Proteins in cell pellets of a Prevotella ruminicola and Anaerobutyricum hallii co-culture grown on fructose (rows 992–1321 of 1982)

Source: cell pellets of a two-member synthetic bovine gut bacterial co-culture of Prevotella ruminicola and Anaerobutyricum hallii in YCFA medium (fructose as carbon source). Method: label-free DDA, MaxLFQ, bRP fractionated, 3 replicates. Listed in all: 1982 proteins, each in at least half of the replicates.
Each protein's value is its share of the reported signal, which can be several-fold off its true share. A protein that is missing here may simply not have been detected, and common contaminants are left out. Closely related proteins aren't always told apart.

Rank,Id,Name,Matched species,Abundance (%),Seen in
992,WP_013065628.1,chorismate synthase,Prevotella ruminicola,0.019,3/3
993,WP_013065057.1,hypothetical protein,Prevotella ruminicola,0.019,3/3
994,WP_041385584.1,dihydroorotate dehydrogenase electron transfer subunit,Prevotella ruminicola,0.019,3/3
995,WP_013063596.1,"UDP-N-acetylmuramoyl-L-alanyl-D-glutamate--2,6-diaminopimelate ligase",Prevotella ruminicola,0.019,3/3
996,WP_013065315.1,F0F1 ATP synthase subunit B,,0.019,3/3
997,WP_041385486.1,bifunctional UDP-N-acetylmuramoyl-tripeptide:D-alanyl-D-alanine ligase/alanine racemase,Prevotella ruminicola,0.019,3/3
998,WP_013063333.1,lipocalin family protein,Prevotella ruminicola,0.019,3/3
999,WP_013065609.1,UMP kinase,,0.019,3/3
1000,WP_041385512.1,hypothetical protein,Prevotella ruminicola,0.018,3/3
1001,WP_033151423.1,DUF4827 domain-containing protein,,0.018,3/3
1002,WP_021906689.1,phenylalanine--tRNA ligase subunit alpha,,0.018,3/3
1003,WP_013065388.1,redoxin domain-containing protein,Prevotella ruminicola,0.018,3/3
1004,WP_013064462.1,bifunctional histidinol-phosphatase/imidazoleglycerol-phosphate dehydratase HisB,Prevotella ruminicola,0.018,3/3
1005,WP_143040089.1,transglutaminase domain-containing protein,Prevotella ruminicola,0.018,3/3
1006,WP_041385469.1,ATP-dependent metallopeptidase FtsH/Yme1/Tma family protein,Prevotella ruminicola,0.018,3/3
1007,WP_013064582.1,3-phosphoshikimate 1-carboxyvinyltransferase,Prevotella ruminicola,0.018,3/3
1008,WP_013063493.1,4-hydroxy-3-methylbut-2-enyl diphosphate reductase,,0.018,3/3
1009,WP_036908833.1,rhamnulose-1-phosphate aldolase,,0.018,3/3
1010,WP_096240719.1,orotate phosphoribosyltransferase,Anaerobutyricum hallii,0.018,3/3
1011,WP_021908282.1,ribosome biogenesis GTPase Der,,0.018,2/3
1012,WP_013064530.1,DUF177 domain-containing protein,,0.018,3/3
1013,WP_013065196.1,pyridoxal phosphate-dependent aminotransferase,,0.018,3/3
1014,WP_021906394.1,PTS glucitol/sorbitol transporter subunit IIA,,0.018,2/3
1015,WP_013063327.1,VWA domain-containing protein,Prevotella ruminicola,0.018,3/3
1016,WP_041385498.1,sensor histidine kinase,Prevotella ruminicola,0.018,3/3
1017,WP_013065532.1,signal recognition particle protein,,0.018,3/3
1018,WP_096238873.1,methionine--tRNA ligase,Anaerobutyricum hallii,0.018,3/3
1019,WP_013063431.1,S-adenosylmethionine:tRNA ribosyltransferase-isomerase,Prevotella ruminicola,0.018,3/3
1020,WP_013063370.1,DUF3737 family protein,,0.018,3/3
1021,WP_013063638.1,transcription elongation factor GreA,,0.018,3/3
1022,WP_080517161.1,DUF1254 domain-containing protein,Prevotella ruminicola,0.018,3/3
1023,WP_096239402.1,acetate kinase,Anaerobutyricum hallii,0.018,3/3
1024,WP_013065303.1,DUF2807 domain-containing protein,Prevotella ruminicola,0.018,3/3
1025,WP_013064183.1,lipoprotein,Prevotella ruminicola,0.018,2/3
1026,WP_013064232.1,tRNA (adenosine(37)-N6)-threonylcarbamoyltransferase complex transferase subunit TsaD,Prevotella ruminicola,0.018,3/3
1027,WP_033150833.1,Crp/Fnr family transcriptional regulator,,0.018,3/3
1028,WP_013065334.1,hypothetical protein,,0.018,3/3
1029,WP_013065397.1,cysteine--tRNA ligase,Prevotella ruminicola,0.018,3/3
1030,WP_028908587.1,S41 family peptidase,,0.018,3/3
1031,WP_013065670.1,glucuronate isomerase,,0.018,3/3
1032,WP_028906408.1,DUF3108 domain-containing protein,,0.018,3/3
1033,WP_013064703.1,hypothetical protein,Prevotella ruminicola,0.018,3/3
1034,WP_096240558.1,polysaccharide deacetylase family protein,Anaerobutyricum hallii,0.018,3/3
1035,WP_021906831.1,YbaB/EbfC family nucleoid-associated protein,,0.018,3/3
1036,WP_096240232.1,lactate utilization protein,,0.017,3/3
1037,WP_013065525.1,SGNH/GDSL hydrolase family protein,Prevotella ruminicola,0.017,3/3
1038,AVO74657.1,acetyl-CoA C-acetyltransferase,Megasphaera elsdenii,0.017,3/3
1039,WP_013065001.1,argininosuccinate lyase,,0.017,3/3
1040,WP_096241217.1,cysteine desulfurase NifS,Anaerobutyricum hallii,0.017,3/3
1041,WP_049769166.1,TonB-dependent receptor,,0.017,3/3
1042,WP_013065089.1,family 20 glycosylhydrolase,Prevotella ruminicola,0.017,3/3
1043,WP_013063955.1,SusC/RagA family TonB-linked outer membrane protein,Prevotella ruminicola,0.017,3/3
1044,WP_013064474.1,cell envelope biogenesis protein LolA,Prevotella ruminicola,0.017,3/3
1045,WP_028907204.1,3-deoxy-8-phosphooctulonate synthase,,0.017,3/3
1046,WP_096241449.1,ATP-binding protein,,0.017,3/3
1047,WP_013064690.1,phenylacetate--CoA ligase,Prevotella ruminicola,0.017,3/3
1048,WP_013064520.1,esterase,Prevotella ruminicola,0.017,3/3
1049,WP_096239875.1,dihydropteroate synthase,Anaerobutyricum hallii,0.017,3/3
1050,WP_013064153.1,UDP-N-acetylglucosamine 2-epimerase (non-hydrolyzing),Prevotella ruminicola,0.017,3/3
1051,WP_013063536.1,serine acetyltransferase,,0.017,3/3
1052,WP_021907046.1,ribitol-5-phosphate dehydrogenase,,0.017,3/3
1053,WP_013065035.1,nucleoside kinase,,0.017,3/3
1054,WP_013064443.1,ABC-F family ATP-binding cassette domain-containing protein,Prevotella ruminicola,0.017,3/3
1055,WP_096239622.1,cytidylate kinase-like family protein,,0.017,3/3
1056,WP_041385782.1,hypothetical protein,Prevotella ruminicola,0.017,3/3
1057,WP_013065288.1,TonB-dependent receptor,Prevotella ruminicola,0.017,3/3
1058,WP_041385601.1,AAA family ATPase,Prevotella ruminicola,0.017,3/3
1059,WP_013065389.1,hypothetical protein,Prevotella ruminicola,0.016,3/3
1060,WP_013064485.1,TonB-dependent receptor,Prevotella ruminicola,0.016,3/3
1061,AVO73524.1,3-hydroxybutyryl-CoA dehydrogenase,Megasphaera elsdenii,0.016,3/3
1062,WP_013065407.1,F0F1 ATP synthase subunit delta,,0.016,3/3
1063,WP_013065087.1,radical SAM protein,Prevotella ruminicola,0.016,3/3
1064,WP_013065270.1,GDP-L-fucose synthase,Prevotella ruminicola,0.016,3/3
1065,WP_041386690.1,aminotransferase class I/II-fold pyridoxal phosphate-dependent enzyme,Prevotella ruminicola,0.016,3/3
1066,WP_013065602.1,histidinol dehydrogenase,Prevotella ruminicola,0.016,3/3
1067,WP_041386261.1,quinolinate synthase NadA,,0.016,3/3
1068,WP_096241271.1,serine acetyltransferase,Anaerobutyricum hallii,0.016,3/3
1069,WP_013064836.1,anaerobic ribonucleoside triphosphate reductase,Prevotella ruminicola,0.016,3/3
1070,WP_013065658.1,family 43 glycosylhydrolase,Prevotella ruminicola,0.016,3/3
1071,WP_041385970.1,four helix bundle protein,Prevotella ruminicola,0.016,3/3
1072,WP_096239578.1,phenylacetate--CoA ligase,Anaerobutyricum hallii,0.016,3/3
1073,WP_013063014.1,dehydrogenase,Prevotella ruminicola,0.016,3/3
1074,AVO74433.1,50S ribosomal protein L24,Megasphaera elsdenii,0.016,3/3
1075,WP_096239487.1,BMP family ABC transporter substrate-binding protein,Anaerobutyricum hallii,0.016,3/3
1076,WP_013064814.1,biosynthetic arginine decarboxylase,,0.016,3/3
1077,WP_096239049.1,diaminopimelate decarboxylase,,0.016,3/3
1078,WP_080517192.1,hypothetical protein,Prevotella ruminicola,0.016,3/3
1079,WP_013063098.1,sugar transferase,Prevotella ruminicola,0.016,3/3
1080,WP_013064992.1,hypothetical protein,,0.016,3/3
1081,WP_096240334.1,ATP-dependent chaperone ClpB,,0.016,3/3
1082,WP_049769140.1,hypothetical protein,Prevotella ruminicola,0.016,3/3
1083,WP_013063017.1,DUF4465 domain-containing protein,Prevotella ruminicola,0.016,3/3
1084,WP_013063748.1,UDP-glucose/GDP-mannose dehydrogenase family protein,Prevotella ruminicola,0.016,3/3
1085,WP_013065075.1,beta-galactosidase,Prevotella ruminicola,0.016,3/3
1086,WP_013064580.1,ribonuclease R,,0.016,3/3
1087,WP_013065512.1,L-ribulose-5-phosphate 4-epimerase,,0.016,3/3
1088,WP_013065557.1,AMP-binding protein,Prevotella ruminicola,0.016,3/3
1089,WP_096239437.1,redox-sensing transcriptional repressor Rex,Anaerobutyricum hallii,0.016,3/3
1090,WP_021907172.1,ABC transporter ATP-binding protein,,0.016,3/3
1091,WP_013065455.1,ribosome assembly cofactor RimP,,0.015,3/3
1092,WP_021906997.1,tyrosine--tRNA ligase,Anaerobutyricum hallii,0.015,3/3
1093,WP_096239098.1,peptide chain release factor 1,Anaerobutyricum hallii,0.015,3/3
1094,WP_013063349.1,thiamine-phosphate kinase,,0.015,3/3
1095,WP_021906398.1,sulfide/dihydroorotate dehydrogenase-like FAD/NAD-binding protein,,0.015,3/3
1096,WP_041386304.1,hypothetical protein,Prevotella ruminicola,0.015,3/3
1097,WP_013063420.1,Fe-S cluster assembly protein SufD,,0.015,3/3
1098,WP_096239413.1,DUF4366 domain-containing protein,Anaerobutyricum hallii,0.015,3/3
1099,WP_096240572.1,ribonuclease J,Anaerobutyricum hallii,0.015,3/3
1100,WP_013063195.1,TonB-dependent receptor,Prevotella ruminicola,0.015,3/3
1101,WP_080517224.1,transglycosylase,Prevotella ruminicola,0.015,3/3
1102,WP_096239489.1,UMP kinase,,0.015,3/3
1103,WP_013064565.1,arginine repressor,,0.015,3/3
1104,WP_096241342.1,hypothetical protein,Anaerobutyricum hallii,0.015,3/3
1105,WP_041386410.1,DNA/RNA non-specific endonuclease,Prevotella ruminicola,0.015,3/3
1106,WP_005347230.1,choloylglycine hydrolase family protein,,0.015,3/3
1107,WP_013063817.1,NADH:ubiquinone reductase (Na(+)-transporting) subunit B,Prevotella ruminicola,0.015,2/3
1108,WP_096239416.1,ribonuclease,,0.015,3/3
1109,WP_013063469.1,L-rhamnose isomerase,Prevotella ruminicola,0.015,3/3
1110,AVO74418.1,elongation factor Tu,Megasphaera elsdenii,0.015,3/3
1111,WP_013064750.1,TonB-dependent receptor,Prevotella ruminicola,0.015,3/3
1112,AVO74425.1,50S ribosomal protein L2,Megasphaera elsdenii,0.015,2/3
1113,WP_096240406.1,molecular chaperone DnaJ,Anaerobutyricum hallii,0.015,3/3
1114,WP_096241716.1,F0F1 ATP synthase subunit B,,0.015,3/3
1115,WP_013064675.1,DUF4842 domain-containing protein,Prevotella ruminicola,0.015,3/3
1116,WP_096241256.1,peptide chain release factor 3,,0.015,3/3
1117,WP_096240863.1,biosynthetic-type acetolactate synthase large subunit,Anaerobutyricum hallii,0.015,3/3
1118,WP_013064241.1,50S ribosomal protein L27,,0.015,2/3
1119,WP_013063015.1,"dTDP-glucose 4,6-dehydratase",Prevotella ruminicola,0.015,3/3
1120,WP_013064920.1,DUF58 domain-containing protein,Prevotella ruminicola,0.015,3/3
1121,WP_013063366.1,polysaccharide hydrolase-like protein,Prevotella ruminicola,0.015,3/3
1122,WP_013063767.1,DUF4369 domain-containing protein,,0.015,3/3
1123,WP_013065352.1,NAD(P)H-hydrate dehydratase,,0.015,3/3
1124,SHI26979.1,elongation factor Tu,Butyrivibrio fibrisolvens,0.015,3/3
1125,WP_013064026.1,UDP-N-acetylmuramate--L-alanine ligase,Prevotella ruminicola,0.015,3/3
1126,WP_096239480.1,methionyl aminopeptidase,,0.015,3/3
1127,WP_013063591.1,NAD kinase,Prevotella ruminicola,0.015,3/3
1128,WP_013063252.1,UDP-N-acetyl glucosamine 2-epimerase,Prevotella ruminicola,0.015,3/3
1129,WP_096239485.1,BMP family ABC transporter substrate-binding protein,Anaerobutyricum hallii,0.015,3/3
1130,WP_096241360.1,glucose-1-phosphate thymidylyltransferase RfbA,,0.015,3/3
1131,WP_041385552.1,SGNH/GDSL hydrolase family protein,Prevotella ruminicola,0.015,3/3
1132,WP_096239428.1,ribosome biogenesis GTPase YlqF,,0.015,3/3
1133,WP_013064255.1,peptidoglycan DD-metalloendopeptidase family protein,,0.014,3/3
1134,WP_041386015.1,hypothetical protein,Prevotella ruminicola,0.014,3/3
1135,WP_013065023.1,Na/Pi cotransporter family protein,,0.014,3/3
1136,WP_096239995.1,HAD family hydrolase,Anaerobutyricum hallii,0.014,3/3
1137,WP_013063337.1,"1,4-alpha-glucan-branching protein",Prevotella ruminicola,0.014,3/3
1138,WP_013063820.1,DNA-directed RNA polymerase subunit omega,,0.014,3/3
1139,WP_021907924.1,RnfABCDGE type electron transport complex subunit B,,0.014,3/3
1140,WP_021906412.1,RNA polymerase sigma factor RpoD,,0.014,3/3
1141,WP_096241341.1,UDP-glucose 4-epimerase GalE,,0.014,3/3
1142,WP_013064270.1,bifunctional metallophosphatase/5'-nucleotidase,Prevotella ruminicola,0.014,3/3
1143,WP_096239318.1,hypothetical protein,,0.014,3/3
1144,WP_013064410.1,5'-methylthioadenosine/S-adenosylhomocysteine nucleosidase,Prevotella ruminicola,0.014,2/3
1145,WP_013063690.1,MCE family protein,Prevotella ruminicola,0.014,3/3
1146,WP_096239614.1,translation initiation factor IF-2,Anaerobutyricum hallii,0.014,3/3
1147,WP_041385494.1,hypothetical protein,Prevotella ruminicola,0.014,3/3
1148,WP_013065265.1,AhpC/TSA family protein,Prevotella ruminicola,0.014,3/3
1149,WP_096239289.1,leucine-rich repeat domain-containing protein,Anaerobutyricum hallii,0.014,3/3
1150,WP_013064849.1,glycosyltransferase family 4 protein,Prevotella ruminicola,0.014,3/3
1151,WP_096241106.1,N-acetylmuramoyl-L-alanine amidase,Anaerobutyricum hallii,0.014,3/3
1152,WP_013065425.1,3-deoxy-manno-octulosonate cytidylyltransferase,,0.014,3/3
1153,WP_041386055.1,outer membrane beta-barrel protein,Prevotella ruminicola,0.014,3/3
1154,WP_013064339.1,hypothetical protein,Prevotella ruminicola,0.014,3/3
1155,WP_041385910.1,membrane protein insertase YidC,Prevotella ruminicola,0.014,3/3
1156,WP_041386342.1,glycoside hydrolase family 92 protein,Prevotella ruminicola,0.014,3/3
1157,WP_013063926.1,nucleoside deaminase,,0.014,3/3
1158,WP_013063202.1,imidazole glycerol phosphate synthase subunit HisF,Prevotella ruminicola,0.014,3/3
1159,WP_049769142.1,hypothetical protein,Prevotella ruminicola,0.014,3/3
1160,WP_013064149.1,nucleoside kinase,Prevotella ruminicola,0.014,3/3
1161,WP_096239010.1,threonine--tRNA ligase,Anaerobutyricum hallii,0.014,3/3
1162,AVO74512.1,triose-phosphate isomerase,Megasphaera elsdenii,0.014,3/3
1163,WP_143040106.1,hypothetical protein,Prevotella ruminicola,0.014,3/3
1164,WP_013064698.1,pyridoxal kinase-like protein,,0.014,3/3
1165,WP_041386415.1,AAA family ATPase,Prevotella ruminicola,0.014,3/3
1166,WP_139294854.1,hypothetical protein,,0.014,3/3
1167,WP_013063646.1,peptide chain release factor 2,,0.014,3/3
1168,WP_074683860.1,hypothetical protein,Prevotella ruminicola,0.014,3/3
1169,WP_013064081.1,hypothetical protein,Prevotella ruminicola,0.014,3/3
1170,WP_013063001.1,glycosyl hydrolase family 5,Prevotella ruminicola,0.014,3/3
1171,WP_013064762.1,CTP synthase,Prevotella ruminicola,0.014,3/3
1172,AVO73494.1,50S ribosomal protein L21,Megasphaera elsdenii,0.014,2/3
1173,WP_143040150.1,M3 family metallopeptidase,Prevotella ruminicola,0.013,3/3
1174,WP_096239237.1,ATP-binding cassette domain-containing protein,Anaerobutyricum hallii,0.013,3/3
1175,WP_013063713.1,substrate-binding domain-containing protein,Prevotella ruminicola,0.013,3/3
1176,WP_143040055.1,hypothetical protein,Prevotella ruminicola,0.013,3/3
1177,WP_013063814.1,carbon-nitrogen hydrolase,Prevotella ruminicola,0.013,3/3
1178,WP_013065195.1,starch-binding protein,Prevotella ruminicola,0.013,3/3
1179,WP_013063020.1,7-cyano-7-deazaguanine synthase QueC,,0.013,3/3
1180,WP_096241555.1,recombinase RecA,Anaerobutyricum hallii,0.013,3/3
1181,WP_041385510.1,MBL fold metallo-hydrolase,Prevotella ruminicola,0.013,3/3
1182,WP_013063257.1,mannose-1-phosphate guanylyltransferase,Prevotella ruminicola,0.013,3/3
1183,WP_013064604.1,nucleotidyltransferase,Prevotella ruminicola,0.013,3/3
1184,WP_143040025.1,DUF805 domain-containing protein,Prevotella ruminicola,0.013,2/3
1185,WP_033149364.1,endoribonuclease L-PSP,,0.013,3/3
1186,AVO74018.1,4-hydroxybutyryl-CoA dehydratase,Megasphaera elsdenii,0.013,3/3
1187,WP_013063626.1,ROK family protein,,0.013,3/3
1188,WP_013065324.1,U32 family peptidase,Prevotella ruminicola,0.013,2/3
1189,WP_096240481.1,biosynthetic-type acetolactate synthase large subunit,Anaerobutyricum hallii,0.013,3/3
1190,WP_013064072.1,NCS2 family permease,,0.013,2/3
1191,WP_096241377.1,glucose-1-phosphate adenylyltransferase subunit GlgD,Anaerobutyricum hallii,0.013,3/3
1192,WP_096239576.1,indolepyruvate ferredoxin oxidoreductase subunit alpha,Anaerobutyricum hallii,0.013,3/3
1193,WP_013064455.1,"bifunctional (p)ppGpp synthetase/guanosine-3',5'-bis(diphosphate) 3'-pyrophosphohydrolase",Prevotella ruminicola,0.013,3/3
1194,WP_013065638.1,ribonuclease Z,Prevotella ruminicola,0.013,3/3
1195,WP_021906210.1,porphobilinogen synthase,,0.013,2/3
1196,WP_013063086.1,phospho-N-acetylmuramoyl-pentapeptide-transferase,,0.013,3/3
1197,WP_096240161.1,cardiolipin synthase,Anaerobutyricum hallii,0.013,3/3
1198,WP_005347537.1,50S ribosomal protein L14,,0.013,3/3
1199,WP_013065452.1,DUF1846 domain-containing protein,Prevotella ruminicola,0.013,3/3
1200,WP_013064589.1,gamma carbonic anhydrase family protein,Prevotella ruminicola,0.013,3/3
1201,WP_013064380.1,16S rRNA (adenine(1518)-N(6)/adenine(1519)-N(6))-dimethyltransferase RsmA,Prevotella ruminicola,0.013,3/3
1202,WP_013065595.1,FHA domain-containing protein,,0.013,3/3
1203,WP_013065715.1,tRNA 2-thiouridine(34) synthase MnmA,Prevotella ruminicola,0.013,3/3
1204,WP_074683718.1,glycoside hydrolase family 92 protein,Prevotella ruminicola,0.013,3/3
1205,WP_013064602.1,glycoside hydrolase family 127 protein,Prevotella ruminicola,0.013,3/3
1206,WP_096240844.1,4-hydroxy-tetrahydrodipicolinate reductase,Anaerobutyricum hallii,0.013,3/3
1207,WP_013063480.1,glycoside hydrolase,Prevotella ruminicola,0.013,3/3
1208,WP_096238845.1,fumarate hydratase,Anaerobutyricum hallii,0.013,3/3
1209,WP_013065567.1,permease,Prevotella ruminicola,0.013,3/3
1210,AVO74508.1,type I glyceraldehyde-3-phosphate dehydrogenase,Megasphaera elsdenii,0.013,3/3
1211,WP_013064619.1,dihydropteroate synthase,,0.013,3/3
1212,WP_143040044.1,phage regulatory protein/antirepressor Ant,Prevotella ruminicola,0.013,3/3
1213,WP_033151324.1,hypothetical protein,,0.013,2/3
1214,WP_013063260.1,biotin/lipoyl-binding protein,,0.013,3/3
1215,WP_096239624.1,flavodoxin family protein,,0.013,3/3
1216,WP_021907237.1,cupin domain-containing protein,,0.013,3/3
1217,WP_096239219.1,shikimate dehydrogenase,,0.013,3/3
1218,WP_041385504.1,hypothetical protein,Prevotella ruminicola,0.013,3/3
1219,WP_096239072.1,HIT family protein,Anaerobutyricum hallii,0.013,3/3
1220,WP_013063393.1,LysM peptidoglycan-binding domain-containing protein,Prevotella ruminicola,0.013,3/3
1221,WP_096241510.1,3-deoxy-7-phosphoheptulonate synthase,,0.013,3/3
1222,WP_013064042.1,TonB-dependent receptor,Prevotella ruminicola,0.013,3/3
1223,WP_013065029.1,dihydroorotate dehydrogenase,,0.013,3/3
1224,WP_013064560.1,histidine-type phosphatase,Prevotella ruminicola,0.013,3/3
1225,WP_013065552.1,hypothetical protein,Prevotella ruminicola,0.013,3/3
1226,WP_096239683.1,glutamate-5-semialdehyde dehydrogenase,Anaerobutyricum hallii,0.013,3/3
1227,WP_013063772.1,DUF255 domain-containing protein,Prevotella ruminicola,0.013,3/3
1228,WP_021907269.1,argininosuccinate lyase,,0.013,3/3
1229,WP_013063685.1,ABC transporter ATP-binding protein,,0.013,3/3
1230,WP_021907066.1,hypothetical protein,,0.013,3/3
1231,WP_080517183.1,DUF3575 domain-containing protein,Prevotella ruminicola,0.012,2/3
1232,WP_013065371.1,nucleotidyltransferase domain-containing protein,Prevotella ruminicola,0.012,2/3
1233,WP_013063161.1,tRNA (guanosine(37)-N1)-methyltransferase TrmD,,0.012,3/3
1234,WP_013063494.1,polyprenyl synthetase family protein,,0.012,3/3
1235,WP_096239074.1,methionine adenosyltransferase,Anaerobutyricum hallii,0.012,3/3
1236,WP_013065251.1,"1,4-dihydroxy-2-naphthoyl-CoA synthase",Prevotella ruminicola,0.012,3/3
1237,WP_021906536.1,bifunctional phosphoserine phosphatase/homoserine phosphotransferase ThrH,Anaerobutyricum hallii,0.012,2/3
1238,WP_041386952.1,dNTP triphosphohydrolase,Prevotella ruminicola,0.012,3/3
1239,WP_081452247.1,50S ribosomal protein L36,,0.012,2/3
1240,WP_013064939.1,hypothetical protein,,0.012,3/3
1241,WP_041385603.1,serine/threonine-protein phosphatase,,0.012,3/3
1242,WP_041386080.1,"bifunctional 3,4-dihydroxy-2-butanone-4-phosphate synthase/GTP cyclohydrolase II",Prevotella ruminicola,0.012,3/3
1243,WP_096238961.1,single-stranded DNA-binding protein,Anaerobutyricum hallii,0.012,3/3
1244,WP_021907586.1,Asp23/Gls24 family envelope stress response protein,,0.012,3/3
1245,WP_096238976.1,"glutamate-1-semialdehyde 2,1-aminomutase",,0.012,3/3
1246,WP_013064352.1,DNA-binding protein,Prevotella ruminicola,0.012,3/3
1247,WP_021907436.1,Gfo/Idh/MocA family oxidoreductase,,0.012,3/3
1248,WP_013064648.1,DNA polymerase III subunit gamma/tau,,0.012,3/3
1249,WP_096240396.1,glucosamine-6-phosphate deaminase,Anaerobutyricum hallii,0.012,3/3
1250,WP_033151431.1,hypothetical protein,,0.012,3/3
1251,WP_013065511.1,dCMP deaminase family protein,,0.012,3/3
1252,WP_013064248.1,HIT family protein,,0.012,3/3
1253,WP_013065135.1,tetratricopeptide repeat protein,Prevotella ruminicola,0.012,3/3
1254,WP_013065457.1,glycoside hydrolase family 92 protein,Prevotella ruminicola,0.012,3/3
1255,WP_013065295.1,OmpH family outer membrane protein,Prevotella ruminicola,0.012,3/3
1256,WP_041386202.1,glycoside hydrolase family 95 protein,Prevotella ruminicola,0.012,3/3
1257,WP_013063967.1,peptide chain release factor 3,,0.012,3/3
1258,WP_013065015.1,histidinol-phosphate transaminase,Prevotella ruminicola,0.012,3/3
1259,WP_013065110.1,glycoside hydrolase family 92 protein,Prevotella ruminicola,0.012,3/3
1260,WP_013064526.1,bifunctional phosphoribosyl-AMP cyclohydrolase/phosphoribosyl-ATP diphosphatase HisIE,,0.012,3/3
1261,WP_013065394.1,histidine acid phosphatase family protein,Prevotella ruminicola,0.012,3/3
1262,WP_021907102.1,orotidine-5'-phosphate decarboxylase,,0.012,3/3
1263,WP_021907922.1,electron transport complex subunit E,,0.012,3/3
1264,SHI83999.1,glyceraldehyde 3-phosphate dehydrogenase,Butyrivibrio fibrisolvens,0.012,3/3
1265,CS2B02G340300.1,,,0.012,2/3
1266,WP_013063906.1,beta-glucosidase,Prevotella ruminicola,0.012,3/3
1267,WP_013063961.1,surface protein,Prevotella ruminicola,0.012,3/3
1268,WP_013064740.1,DUF4922 domain-containing protein,Prevotella ruminicola,0.012,3/3
1269,WP_096241263.1,Lrp/AsnC family transcriptional regulator,Anaerobutyricum hallii,0.012,3/3
1270,WP_013063761.1,efflux RND transporter permease subunit,Prevotella ruminicola,0.012,2/3
1271,WP_013064142.1,NTP transferase domain-containing protein,Prevotella ruminicola,0.012,3/3
1272,WP_049769184.1,TonB-dependent receptor,Prevotella ruminicola,0.012,3/3
1273,WP_074683987.1,hypothetical protein,Prevotella ruminicola,0.012,3/3
1274,WP_096241635.1,dihydroorotate dehydrogenase electron transfer subunit,Anaerobutyricum hallii,0.012,3/3
1275,WP_021906974.1,sulfate adenylyltransferase subunit CysD,Anaerobutyricum hallii,0.012,3/3
1276,WP_049769056.1,TIR domain-containing protein,Prevotella ruminicola,0.012,3/3
1277,WP_096239404.1,patatin family protein,Anaerobutyricum hallii,0.012,3/3
1278,WP_096239389.1,type I glutamate--ammonia ligase,Anaerobutyricum hallii,0.012,2/3
1279,WP_013065680.1,TonB-dependent receptor,Prevotella ruminicola,0.012,3/3
1280,WP_013065031.1,DUF2027 domain-containing protein,,0.012,3/3
1281,WP_013064029.1,dihydroxy-acid dehydratase,Prevotella ruminicola,0.012,3/3
1282,WP_013064731.1,DUF4292 domain-containing protein,Prevotella ruminicola,0.012,3/3
1283,WP_013065124.1,TonB-dependent receptor,Prevotella ruminicola,0.012,3/3
1284,WP_013063578.1,succinate dehydrogenase/fumarate reductase cytochrome b subunit,,0.012,2/3
1285,WP_013063388.1,glycoside hydrolase family 43 protein,,0.011,3/3
1286,WP_013065596.1,carboxynorspermidine decarboxylase,,0.011,3/3
1287,WP_013065675.1,pyridoxal phosphate-dependent aminotransferase,Prevotella ruminicola,0.011,3/3
1288,WP_013064774.1,glycosyl transferase,Prevotella ruminicola,0.011,3/3
1289,WP_013065684.1,hypothetical protein,Prevotella ruminicola,0.011,3/3
1290,WP_013065130.1,KpsF/GutQ family sugar-phosphate isomerase,,0.011,3/3
1291,WP_096241551.1,glycogen synthase,,0.011,3/3
1292,WP_013064617.1,peptide deformylase,,0.011,3/3
1293,WP_096239454.1,NADH-quinone oxidoreductase subunit NuoF,Anaerobutyricum hallii,0.011,3/3
1294,WP_143040094.1,xanthan lyase,Prevotella ruminicola,0.011,3/3
1295,WP_096238841.1,DNA polymerase III subunit beta,Anaerobutyricum hallii,0.011,3/3
1296,WP_013065737.1,prolyl oligopeptidase family serine peptidase,Prevotella ruminicola,0.011,3/3
1297,WP_143040072.1,hypothetical protein,Prevotella ruminicola,0.011,3/3
1298,WP_013065017.1,hypothetical protein,Prevotella ruminicola,0.011,3/3
1299,AVO74101.1,butyryl-CoA:acetate CoA-transferase,Megasphaera elsdenii,0.011,3/3
1300,WP_013063609.1,SUMF1/EgtB/PvdO family nonheme iron enzyme,,0.011,3/3
1301,WP_073044448.1,non-canonical purine NTP diphosphatase,,0.011,3/3
1302,WP_013063837.1,kinase,Prevotella ruminicola,0.011,3/3
1303,WP_013065594.1,kinase,Prevotella ruminicola,0.011,3/3
1304,WP_021907416.1,DeoR/GlpR transcriptional regulator,,0.011,3/3
1305,WP_013064375.1,hypothetical protein,Prevotella ruminicola,0.011,3/3
1306,WP_123864865.1,hypothetical protein,Anaerobutyricum hallii,0.011,3/3
1307,WP_013065474.1,peptidylprolyl isomerase,,0.011,3/3
1308,WP_013063341.1,DNA polymerase I,Prevotella ruminicola,0.011,3/3
1309,WP_143040125.1,type IX secretion system outer membrane channel protein PorV,Prevotella ruminicola,0.011,3/3
1310,WP_013064036.1,SusD/RagB family nutrient-binding outer membrane lipoprotein,Prevotella ruminicola,0.011,3/3
1311,WP_013064125.1,deoxynucleoside kinase,,0.011,3/3
1312,WP_013064296.1,RIP metalloprotease RseP,Prevotella ruminicola,0.011,3/3
1313,WP_013065225.1,glycosyltransferase,Prevotella ruminicola,0.011,3/3
1314,WP_005344620.1,translation initiation factor IF-1,,0.011,3/3
1315,WP_013065016.1,glutamate--tRNA ligase,Prevotella ruminicola,0.011,3/3
1316,WP_013063504.1,preprotein translocase subunit SecY,,0.011,3/3
1317,WP_096239258.1,6-phosphofructokinase,Anaerobutyricum hallii,0.011,3/3
1318,WP_013063951.1,hypothetical protein,Prevotella ruminicola,0.011,3/3
1319,WP_013064799.1,surface protein,Prevotella ruminicola,0.011,3/3
1320,WP_096240410.1,nucleotide exchange factor GrpE,Anaerobutyricum hallii,0.011,3/3
1321,WP_096241359.1,hypothetical protein,Anaerobutyricum hallii,0.011,3/3